# Arabidopsis thaliana RPI4 (Probable ribose-5-phosphate isomerase 4, chloroplastic)

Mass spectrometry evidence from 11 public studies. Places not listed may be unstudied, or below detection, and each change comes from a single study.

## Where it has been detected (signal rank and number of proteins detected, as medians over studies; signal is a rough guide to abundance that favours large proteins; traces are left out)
seedling — no. 2900 of 5600 (6 studies, 2500 to 3500)
whole plant — no. 4700 of 7300 (2 studies, 2600 to 6800)

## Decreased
leaves of mature rosette of Arabidopsis thaliana | ciaf1-1 mutant vs wild type Col-0 | 1.5× (n=2)
leaves of 28-day-old Arabidopsis thaliana plants | pNHP1 line vs wild type | 3.9× (n=3)
leaves of 28-day-old Arabidopsis thaliana plants | pNHP2 line vs wild type | 4.5× (n=3)
seedlings of Arabidopsis thaliana Col-0 | 150 mM NaCl for 2 days vs untreated, in Col-0 | 2.1× (n=3)
shoots of 14-day-old Arabidopsis thaliana seedlings grown on MS Gelzan plates | proUBQ10::sfGFP-MfnG (OMY-producing) vs wild type | 2× (n=3)